== mprF – Phosphatidylglycerol lysyltransferase in Bacillus subtilis ==

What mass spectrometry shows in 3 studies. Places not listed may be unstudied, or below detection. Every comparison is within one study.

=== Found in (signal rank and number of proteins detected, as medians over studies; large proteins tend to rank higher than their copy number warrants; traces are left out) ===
* spores  no. 920 of 1800 (1 study)

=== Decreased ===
* Bacillus subtilis PY79 wild-type cells; 3% ethanol (60 min) vs untreated: quantified only in WT untreated (n=3)
* Bacillus subtilis PY79 cells with clean deletion of rsbRA-rsbS and all other stressosome components; 3% ethanol (60 min) vs untreated, in stressosome deletion strain: quantified only in Deletion untreated (n=3)
* pellicle biofilm of Bacillus subtilis NCIB 3610; 20 h vs 8 h of biofilm growth: 2.6x (n=3)
* pellicle biofilm of Bacillus subtilis NCIB 3610; 32 h vs 8 h of biofilm growth: 2.4x (n=3)